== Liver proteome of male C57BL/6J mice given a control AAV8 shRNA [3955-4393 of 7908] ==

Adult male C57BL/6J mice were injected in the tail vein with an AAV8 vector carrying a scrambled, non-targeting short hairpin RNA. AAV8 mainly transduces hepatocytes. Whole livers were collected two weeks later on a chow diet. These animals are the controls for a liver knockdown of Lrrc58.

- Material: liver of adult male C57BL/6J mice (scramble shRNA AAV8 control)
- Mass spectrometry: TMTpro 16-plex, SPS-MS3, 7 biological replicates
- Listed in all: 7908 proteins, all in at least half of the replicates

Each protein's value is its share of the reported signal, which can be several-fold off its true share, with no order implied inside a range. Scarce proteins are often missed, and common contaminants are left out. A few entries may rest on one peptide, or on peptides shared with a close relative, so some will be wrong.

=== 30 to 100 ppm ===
- Aasdhppt, L-aminoadipate-semialdehyde dehydrogenase-phosphopantetheinyl transferase
- Abcd2, ATP-binding cassette sub-family D member 2
- Abhd4, (Lyso)-N-acylphosphatidylethanolamine lipase
- Agmo, Alkylglycerol monooxygenase
- AI182371, Expressed sequence AI182371
- Alox12, Polyunsaturated fatty acid lipoxygenase ALOX12
- Anapc1, Anaphase-promoting complex subunit 1
- Anapc2, Anaphase-promoting complex subunit 2
- Anapc4, Anaphase-promoting complex subunit 4
- Ang, Angiogenin
- Angptl4, Angiopoietin-related protein 4
- Ankrd28, Serine/threonine-protein phosphatase 6 regulatory ankyrin repeat subunit A
- Ano10, Anoctamin-10
- Ap1s1, AP-1 complex subunit sigma-1A
- Ap3s2, AP-3 complex subunit sigma-2
- Apbb1ip, Amyloid beta A4 precursor protein-binding family B member 1-interacting protein
- Arfrp1, ADP-ribosylation factor-related protein 1
- Arhgap18, Rho GTPase-activating protein 18
- Arhgap25, Rho GTPase-activating protein 25
- Arhgef11, Rho guanine nucleotide exchange factor (GEF) 11
- Arl2, ADP-ribosylation factor-like protein 2
- Armc6, Armadillo repeat-containing protein 6
- Asb13, Ankyrin repeat and SOCS box protein 13
- Ascc2, Activating signal cointegrator 1 complex subunit 2
- Asns, Asparagine synthetase [glutamine-hydrolyzing]
- Atp5if1, ATPase inhibitor, mitochondrial
- Atp9b, Phospholipid-transporting ATPase
- B4galnt1, Beta-1,4 N-acetylgalactosaminyltransferase 1
- Babam2, BRISC and BRCA1-A complex member 2
- Bag1, BAG family molecular chaperone regulator 1
- Becn1, Beclin-1
- Bicd2, Protein bicaudal D homolog 2
- Bnip1, Vesicle transport protein SEC20
- Bod1l, Biorientation of chromosomes in cell division protein 1-like 1
- Bola1, BolA-like protein 1
- Brix1, Ribosome biogenesis protein BRX1 homolog
- Bud31, Protein BUD31 homolog
- Bzw2, eIF5-mimic protein 1
- C1rl, Complement C1r subcomponent-like protein
- Ca8, Carbonic anhydrase-related protein
- Cbfb, Core-binding factor subunit beta
- Cbx5, Chromobox protein homolog 5
- Ccdc186, Coiled-coil domain-containing protein 186
- Ccdc43, Coiled-coil domain-containing protein 43
- Cd151, CD151 antigen
- Cd302, CD302 antigen
- Cd74, H-2 class II histocompatibility antigen gamma chain
- Cd81, CD81 antigen
- Cdk9, Cyclin-dependent kinase 9
- Cdkal1, Threonylcarbamoyladenosine tRNA methylthiotransferase
- Cds2, Phosphatidate cytidylyltransferase 2
- Ceacam1, Cell adhesion molecule CEACAM1
- Cep57, Centrosomal protein of 57 kDa
- Cept1, Choline/ethanolaminephosphotransferase 1
- Chil3, Chitinase-like protein 3
- Chmp4b, Charged multivesicular body protein 4b
- Chmp5, Charged multivesicular body protein 5
- Ciao1, Probable cytosolic iron-sulfur protein assembly protein CIAO1
- Ciao3, Cytosolic iron-sulfur assembly component 3
- Ckb, Creatine kinase B-type
- Cnn1, Calponin-1
- Cnot6l, CCR4-NOT transcription complex subunit 6-like
- Cnot8, CCR4-NOT transcription complex subunit 8
- Cog6, Conserved oligomeric Golgi complex subunit 6
- Col12a1, Collagen alpha-1(XII) chain
- Col1a2, Collagen alpha-2(I) chain
- Commd10, COMM domain-containing protein 10
- Commd5, COMM domain-containing protein 5
- Comtd1, Catechol O-methyltransferase domain-containing protein 1
- Copz1, Coatomer subunit zeta-1
- Coq10a, Coenzyme Q10A
- Coq7, NADPH-dependent 3-demethoxyubiquinone 3-hydroxylase, mitochondrial
- Coq8b, Atypical kinase COQ8B, mitochondrial
- Cox11, Cytochrome c oxidase assembly protein COX11, mitochondrial
- Cpd, Carboxypeptidase D
- Cpeb2, Cytoplasmic polyadenylation element-binding protein 2
- Cpne2, Copine-2
- Cpsf4, Cleavage and polyadenylation-specificity factor subunit 4
- Crbn, Protein cereblon
- Crebbp, Histone lysine acetyltransferase CREBBP
- Creld1, Protein disulfide isomerase Creld1
- Crip1, Cysteine-rich protein 1
- Csnk1g3, Casein kinase I isoform gamma-3
- Ctbs, Di-N-acetylchitobiase
- Ctps2, CTP synthase 2
- Ctss, Cathepsin S
- Cyp17a1, Steroid 17-alpha-hydroxylase/17,20 lyase
- Dbr1, Lariat debranching enzyme
- Dcaf7, DDB1- and CUL4-associated factor 7
- Ddx27, Probable ATP-dependent RNA helicase DDX27
- Ddx50, ATP-dependent RNA helicase DDX50
- Dennd4a, DENN/MADD domain-containing 4A
- Depdc7, DEP domain-containing protein 7
- Dip2c, Dip2c protein
- Dnaaf10, Dynein axonemal assembly factor 10
- Dnajb2, DnaJ homolog subfamily B member 2
- Dock7, Dedicator of cytokinesis protein 7
- Dph1, 2-(3-amino-3-carboxypropyl)histidine synthase subunit 1
- Dut, Deoxyuridine 5'-triphosphate nucleotidohydrolase
- Dynlrb1, Dynein light chain roadblock-type 1
- Efhd1, EF-hand domain-containing protein D1
- Ei24, Etoposide-induced protein 2.4
- Elp6, Elongator complex protein 6
- Epb41l3, Band 4.1-like protein 3
- Eral1, GTPase Era, mitochondrial
- Erh, Enhancer of rudimentary homolog
- Etnk1, Ethanolamine kinase 1
- Exosc1, Exosome complex component CSL4
- F12, Coagulation factor XII
- Fbxo6, F-box only protein 6
- Fcgrt, IgG receptor FcRn large subunit p51
- Fchsd2, F-BAR and double SH3 domains protein 2
- Ferry3, FERRY endosomal RAB5 effector complex subunit 3
- Fgl1, Fibrinogen-like protein 1
- Flt4, Vascular endothelial growth factor receptor 3
- Fmr1, Fragile X messenger ribonucleoprotein 1
- Fn3k, Fructosamine-3-kinase
- Fnta, Protein farnesyltransferase/geranylgeranyltransferase type-1 subunit alpha
- Fscn1, Fascin
- Fyb1, FYN-binding protein 1
- Gab1, GRB2-associated-binding protein 1
- Garem1, GRB2-associated and regulator of MAPK protein
- Gatd1, Glutamine amidotransferase-like class 1 domain-containing protein 1
- Gcsh, Glycine cleavage system H protein, mitochondrial
- Gde1, Glycerophosphodiester phosphodiesterase 1
- Gga2, ADP-ribosylation factor-binding protein GGA2
- Ghitm, Growth hormone-inducible transmembrane protein
- Glrx5, Glutaredoxin-related protein 5, mitochondrial
- Gltpd2, Glycolipid transfer protein domain-containing protein 2
- Gm56451, Predicted gene, 56451
- Gmfb, Glia maturation factor beta
- Gnai3, Guanine nucleotide-binding protein G(i) subunit alpha-3
- Gnb1, Guanine nucleotide-binding protein G(I)/G(S)/G(T) subunit beta-1
- Gng12, Guanine nucleotide-binding protein G(I)/G(S)/G(O) subunit gamma-12
- Gnl2, Nucleolar GTP-binding protein 2
- Golga1, Golgin subfamily A member 1
- Golim4, Golgi integral membrane protein 4
- Gorasp1, Golgi reassembly-stacking protein 1
- Gpr89, Golgi pH regulator
- Grsf1, G-rich sequence factor 1
- Gtf2f1, General transcription factor IIF subunit 1
- Gtf2h1, General transcription factor IIH subunit 1
- Gtf3c4, General transcription factor 3C polypeptide 4
- Gtpbp10, GTP-binding protein 10
- Hccs, Holocytochrome c-type synthase
- Heatr3, HEAT repeat-containing protein 3
- Heatr5a, HEAT repeat-containing protein 5A
- Hint3, Adenosine 5'-monophosphoramidase HINT3
- Hmgb2, High mobility group protein B2
- Hmgcr, 3-hydroxy-3-methylglutaryl-coenzyme A reductase
- Hnrnpa0, Heterogeneous nuclear ribonucleoprotein A0
- Hnrnpa1, Heterogeneous nuclear ribonucleoprotein A1
- Hnrnpdl, Heterogeneous nuclear ribonucleoprotein D-like
- Hras, GTPase HRas
- Hsdl1, Inactive hydroxysteroid dehydrogenase-like protein 1
- Hspbp1, Hsp70-binding protein 1
- Igfals, Insulin-like growth factor-binding protein complex acid labile subunit
- Ikbkb, Inhibitor of nuclear factor kappa-B kinase subunit beta
- Il16, Pro-interleukin-16
- Il1rap, Interleukin-1 receptor accessory protein
- Insig2, Insulin-induced gene 2 protein
- Ints10, Integrator complex subunit 10
- Ints12, Integrator complex subunit 12
- Ints14, Integrator complex subunit 14
- Ints6, Integrator complex subunit 6
- Ints8, Integrator complex subunit 8
- Ints9, Integrator complex subunit 9
- Irak4, Interleukin-1 receptor-associated kinase 4
- Ireb2, Iron-responsive element-binding protein 2
- Irf6, Interferon regulatory factor 6
- Irgm2, Immunity-related GTPase family M protein 2
- Irs1, Insulin receptor substrate 1
- Isy1, Pre-mRNA-splicing factor ISY1 homolog
- Itfg1, T-cell immunomodulatory protein
- Itgal, Integrin alpha-L
- Itgb3, Integrin beta-3
- Itm2b, Integral membrane protein 2B
- Jpt2, Jupiter microtubule associated homolog 2
- Kcmf1, E3 ubiquitin-protein ligase KCMF1
- Kdsr, 3-ketodihydrosphingosine reductase
- Kif3b, Kinesin-like protein KIF3B
- Klhdc7a, Kelch domain-containing protein 7A
- Kpna4, Importin subunit alpha-3
- Lamtor1, Ragulator complex protein LAMTOR1
- Las1l, Ribosomal biogenesis protein LAS1L
- Lemd2, LEM domain-containing protein 2
- Lgals3, Galectin-3
- Llph, Protein LLP homolog
- Lrrc41, Leucine-rich repeat-containing protein 41
- Lrrc8a, Volume-regulated anion channel subunit LRRC8A
- Luzp1, Leucine zipper protein 1
- Mafg, Transcription factor MafG
- Maip1, m-AAA protease-interacting protein 1, mitochondrial
- Manea, Glycoprotein endo-alpha-1,2-mannosidase
- Mapk8ip3, C-Jun-amino-terminal kinase-interacting protein 3
- Mark3, MAP/microtubule affinity-regulating kinase 3
- Mcam, Cell surface glycoprotein MUC18
- Mcmbp, Mini-chromosome maintenance complex-binding protein
- Memo1, Protein MEMO1
- Mff, Mitochondrial fission factor
- Mgst3, Glutathione S-transferase 3, mitochondrial
- Mief1, Mitochondrial dynamics protein MID51
- Mindy1, Ubiquitin carboxyl-terminal hydrolase MINDY-1
- Mlkl, Mixed lineage kinase domain-like protein
- Mmab, Corrinoid adenosyltransferase MMAB
- Mme, Neprilysin
- Mphosph10, U3 small nucleolar ribonucleoprotein protein MPP10
- Mrpl28, Large ribosomal subunit protein bL28m
- Mrpl48, 39S ribosomal protein L48, mitochondrial
- Mrpl55, Large ribosomal subunit protein mL55
- Mrpl58, Large ribosomal subunit protein mL62
- Mrps12, Small ribosomal subunit protein uS12m
- Mrps18a, Large ribosomal subunit protein mL66
- Msh2, DNA mismatch repair protein Msh2
- Mta1, Metastasis-associated protein MTA1
- Mtfr1, Mitochondrial fission regulator 1
- Mtmr6, Phosphatidylinositol-3,5-bisphosphate 3-phosphatase MTMR6
- Mtnd5, NADH-ubiquinone oxidoreductase chain 5
- Mto1, 5-taurinomethyluridine-[tRNA] synthase subunit MTO1, mitochondrial
- Mtpn, Myotrophin
- Mul1, Mitochondrial ubiquitin ligase activator of NFKB 1
- Mycbp, c-Myc-binding protein
- Myorg, Myogenesis-regulating glycosidase
- Naaladl2, N-acetylated alpha-linked acidic dipeptidase-like 2
- Nadk, NAD kinase
- Nbea, Neurobeachin
- Ncbp2, Nuclear cap-binding protein subunit 2
- Ncf1, Neutrophil cytosol factor 1
- Nck2, Cytoplasmic protein NCK2
- Ndc1, Nucleoporin NDC1
- Ndufaf3, NADH dehydrogenase [ubiquinone] 1 alpha subcomplex assembly factor 3
- Ndufaf6, NADH dehydrogenase (ubiquinone) complex I, assembly factor 6
- Nedd8, Ubiquitin-like protein NEDD8
- Nf1, Neurofibromin
- Nol11, Nucleolar protein 11
- Nptn, Neuroplastin
- Nt5dc3, 5'-nucleotidase domain-containing protein 3
- Ntpcr, Cancer-related nucleoside-triphosphatase homolog
- Nubp1, Cytosolic Fe-S cluster assembly factor NUBP1
- Nucks1, Nuclear ubiquitous casein and cyclin-dependent kinase substrate 1
- Nudt1, Oxidized purine nucleoside triphosphate hydrolase
- Nup188, Nucleoporin NUP188
- Nup88, Nuclear pore complex protein Nup88
- P4ha1, Prolyl 4-hydroxylase subunit alpha-1
- Pabpn1, Polyadenylate-binding protein 2
- Pak1, Serine/threonine-protein kinase PAK 1
- Pak4, Serine/threonine-protein kinase PAK 4
- Pank4, 4'-phosphopantetheine phosphatase
- Pard6b, Partitioning defective 6 homolog beta
- Parp10, Protein mono-ADP-ribosyltransferase PARP10
- Patl1, Protein PAT1 homolog 1
- Pawr, PRKC apoptosis WT1 regulator protein
- Pbdc1, Protein PBDC1
- Pbrm1, Protein polybromo-1
- Pde3b, cGMP-inhibited 3',5'-cyclic phosphodiesterase 3B
- Pde4dip, Myomegalin
- Pdf, Peptide deformylase, mitochondrial
- Pdp2, [Pyruvate dehydrogenase [acetyl-transferring]]-phosphatase 2, mitochondrial
- Peak1, Inactive tyrosine-protein kinase PEAK1
- Pes1, Pescadillo homolog
- Pex11b, Peroxisomal membrane protein 11B
- Pex11g, Peroxisomal membrane protein 11C
- Pex7, Peroxisomal targeting signal 2 receptor
- Pfdn1, Prefoldin subunit 1
- Pgam5, Serine/threonine-protein phosphatase PGAM5, mitochondrial
- Pgm2l1, Glucose 1,6-bisphosphate synthase
- Pgpep1, Pyroglutamyl-peptidase 1
- Phax, Phosphorylated adapter RNA export protein
- Pigt, GPI-anchor transamidase component PIGT
- Pip4k2c, Phosphatidylinositol 5-phosphate 4-kinase type-2 gamma
- Pla2g15, Lysosomal phospholipase A and acyltransferase
- Plcl2, Inactive phospholipase C-like protein 2
- Plod3, Multifunctional procollagen lysine hydroxylase and glycosyltransferase LH3
- Pno1, RNA-binding protein PNO1
- Poglut3, Protein O-glucosyltransferase 3
- Polr2e, DNA-directed RNA polymerases I, II, and III subunit RPABC1
- Pomt1, Protein O-mannosyl-transferase 1
- Ppfia1, Ppfia1 protein
- Ppm1k, Protein phosphatase Mn(2+)-dependent 1K
- Ppp2r2a, Serine/threonine-protein phosphatase 2A 55 kDa regulatory subunit B alpha isoform
- Ppp2r5c, Serine/threonine-protein phosphatase 2A 56 kDa regulatory subunit gamma isoform
- Ppp3cb, Serine/threonine-protein phosphatase 2B catalytic subunit beta isoform
- Pqbp1, Polyglutamine-binding protein 1
- Pros1, Vitamin K-dependent protein S
- Prpf38a, Pre-mRNA-splicing factor 38A
- Prpf38b, Pre-mRNA-splicing factor 38B
- Prrc2b, Protein PRRC2B
- Psmb9, Proteasome subunit beta
- Ptbp2, Polypyrimidine tract-binding protein 2
- Ptdss1, Phosphatidylserine synthase 1
- Pten, Phosphatidylinositol 3,4,5-trisphosphate 3-phosphatase and dual-specificity protein phosphatase PTEN
- Ptgr1, Prostaglandin reductase 1
- Ptk2b, Protein-tyrosine kinase 2-beta
- Ptp4a1, Protein tyrosine phosphatase type IVA 1
- Ptpn3, Tyrosine-protein phosphatase non-receptor type 3
- Pts, 6-pyruvoyl tetrahydrobiopterin synthase
- Pycr2, Pyrroline-5-carboxylate reductase 2
- Q3TQI7, Splicing factor C9orf78 homolog
- Q8WUR0, Protein C19orf12 homolog
- Q91WD4, UPF0415 protein C7orf25 homolog
- Rab21, Ras-related protein Rab-21
- Rab5a, Ras-related protein Rab-5A
- Rabep2, Rab GTPase-binding effector protein 2
- Rabgef1, Rab5 GDP/GTP exchange factor
- Rac1, Ras-related C3 botulinum toxin substrate 1
- Raf1, RAF proto-oncogene serine/threonine-protein kinase
- Rasal2, RAS protein activator-like 2
- Rbbp4, Histone-binding protein RBBP4
- Rbbp5, Retinoblastoma-binding protein 5
- Rbm4, RNA-binding protein 4
- Rbm7, RNA-binding protein 7
- Rcn2, Reticulocalbin-2
- Rel, Proto-oncogene c-Rel
- Retreg2, Reticulophagy regulator 2
- Rfc5, Replication factor C subunit 5
- Rhoa, Transforming protein RhoA
- Rin3, Ras and Rab interactor 3
- Rint1, RAD50-interacting protein 1
- Rmnd5a, E3 ubiquitin-protein ligase RMND5A
- Rnf13, E3 ubiquitin-protein ligase RNF13
- Rnf139, E3 ubiquitin-protein ligase RNF139
- Rnf141, RING finger protein 141
- Rnf185, E3 ubiquitin-protein ligase RNF185
- Rpia, Ribose-5-phosphate isomerase
- Rpl37, Large ribosomal subunit protein eL37
- Rps28, Small ribosomal subunit protein eS28
- Rpusd3, Mitochondrial mRNA pseudouridine synthase Rpusd3
- Rras2, Ras-related protein R-Ras2
- Rrp15, RRP15-like protein
- Rufy2, RUN and FYVE domain-containing protein 2
- Rxra, Retinoic acid receptor RXR-alpha
- S100a11, Protein S100-A11
- S100a16, Protein S100-A16
- Sbf2, Myotubularin-related protein 13
- Scaf11, SR-related CTD-associated factor 11
- Scaf8, SR-related and CTD-associated factor 8
- Sdhaf2, Succinate dehydrogenase assembly factor 2, mitochondrial
- Selenoo, Protein adenylyltransferase SelO, mitochondrial
- Selenop, Selenoprotein P
- Sema4g, Semaphorin-4G
- Septin8, Septin-8
- Sf3a2, Splicing factor 3A subunit 2
- Sfr1, Swi5-dependent recombination DNA repair protein 1 homolog
- Sh3bgrl2, SH3 domain-binding glutamic acid-rich-like protein 2
- Sh3bp2, SH3 domain-binding protein 2
- Sh3d19, SH3 domain-containing protein 19
- Shfl, Shiftless antiviral inhibitor of ribosomal frameshifting protein homolog
- Shoc2, Leucine-rich repeat protein SHOC-2
- Sigirr, Single Ig IL-1-related receptor
- Siglec1, Sialoadhesin
- Slc12a2, Solute carrier family 12 member 2
- Slc16a7, Monocarboxylate transporter 2
- Slc22a23, Solute carrier family 22 member 23
- Slc25a19, Mitochondrial thiamine pyrophosphate carrier
- Slc25a46, Mitochondrial outer membrane protein SLC25A46
- Slc35b2, Adenosine 3'-phospho 5'-phosphosulfate transporter 1
- Slc38a9, Neutral amino acid transporter 9
- Slc3a1, Amino acid transporter heavy chain SLC3A1
- Smap, Small acidic protein
- Smarca1, SWI/SNF-related matrix-associated actin-dependent regulator of chromatin subfamily A member 1
- Smg6, Telomerase-binding protein EST1A
- Smpd1, Sphingomyelin phosphodiesterase
- Smpdl3a, Cyclic GMP-AMP phosphodiesterase SMPDL3A
- Snrpa1, U2 small nuclear ribonucleoprotein A'
- Snrpd1, Small nuclear ribonucleoprotein Sm D1
- Snta1, Alpha-1-syntrophin
- Sntb2, Beta-2-syntrophin
- Snx17, Sorting nexin-17
- Spg11, Spatacsin
- Sphk2, Sphingosine kinase 2
- Spryd7, SPRY domain-containing protein 7
- Srbd1, S1 RNA-binding domain-containing protein 1
- Srpk1, SRSF protein kinase 1
- Stard13, StAR-related lipid transfer protein 13
- Stx8, Syntaxin-8
- Stxbp1, Syntaxin-binding protein 1
- Sult1c2, Sulfotransferase 1C2
- Syk, Tyrosine-protein kinase SYK
- Szrd1, SUZ RNA-binding domain-containing
- Taf5, Transcription initiation factor TFIID subunit 5
- Tbc1d13, TBC1 domain family member 13
- Tbxas1, Thromboxane-A synthase
- Tcp11l2, T-complex protein 11-like protein 2
- Tex10, Testis-expressed protein 10
- Tgoln1, Trans-Golgi network integral membrane protein 1
- Tgtp2, T-cell-specific guanine nucleotide triphosphate-binding protein 2
- Thnsl1, Threonine synthase-like 1
- Thoc3, THO complex subunit 3
- Thoc5, THO complex subunit 5 homolog
- Tiam2, Rho guanine nucleotide exchange factor TIAM2
- Tigar, Fructose-2,6-bisphosphatase TIGAR
- Timm8a1, Mitochondrial import inner membrane translocase subunit Tim8 A
- Timm8b, Mitochondrial import inner membrane translocase subunit Tim8 B
- Tm4sf4, Transmembrane 4 L6 family member 4
- Tm9sf1, Transmembrane 9 superfamily member 1
- Tmbim6, Bax inhibitor 1
- Tmem147, BOS complex subunit TMEM147
- Tmem230, Transmembrane protein 230
- Tmem263, Transmembrane protein 263
- Tmem87a, Transmembrane protein 87A
- Tpd52l1, Tumor protein D53
- Tprkb, EKC/KEOPS complex subunit Tprkb
- Trappc6b, Trafficking protein particle complex subunit 6B
- Trim12c, Tripartite motif-containing 12C
- Trim3, Tripartite motif-containing protein 3
- Trim32, E3 ubiquitin-protein ligase TRIM32
- Trim65, E3 ubiquitin-protein ligase TRIM65
- Tspo, Translocator protein
- Ttc39b, Tetratricopeptide repeat protein 39B
- Ttc9c, Tetratricopeptide repeat protein 9C
- Tut1, Speckle targeted PIP5K1A-regulated poly(A) polymerase
- Tvp23b, Golgi apparatus membrane protein TVP23 homolog B
- Txndc12, Thioredoxin domain-containing protein 12
- Txnl4a, Thioredoxin-like protein 4A
- Tyw1, S-adenosyl-L-methionine-dependent tRNA 4-demethylwyosine synthase TYW1
- Ubap1, Ubiquitin-associated protein 1
- Ubap2, Ubiquitin-associated protein 2
- Ube2l6, Ubiquitin/ISG15-conjugating enzyme E2 L6
- Ubxn7, UBX domain-containing protein 7
- Use1, Vesicle transport protein USE1
- Usp25, Ubiquitin carboxyl-terminal hydrolase 25
- Usp3, Ubiquitin carboxyl-terminal hydrolase 3
- Utp18, U3 small nucleolar RNA-associated protein 18 homolog
- Utp4, U3 small nucleolar RNA-associated protein 4 homolog
- Vamp7, Vesicle-associated membrane protein 7
- Vav1, Proto-oncogene vav
- Vnn1, Pantetheinase
- Wars2, Tryptophan--tRNA ligase, mitochondrial
- Wdr37, WD repeat-containing protein 37
- Wdr55, WD repeat-containing protein 55
- Wdtc1, WD and tetratricopeptide repeats protein 1
- Wtap, Pre-mRNA-splicing regulator WTAP
- Wwp1, NEDD4-like E3 ubiquitin-protein ligase WWP1
- Zfyve21, Zinc finger FYVE domain-containing protein 21
- Zmat2, Zinc finger matrin-type protein 2
- Znf281, Zinc finger protein 281
- Znf593, Zinc finger protein 593
- Znrf2, E3 ubiquitin-protein ligase ZNRF2
- Zyg11b, Protein zyg-11 homolog B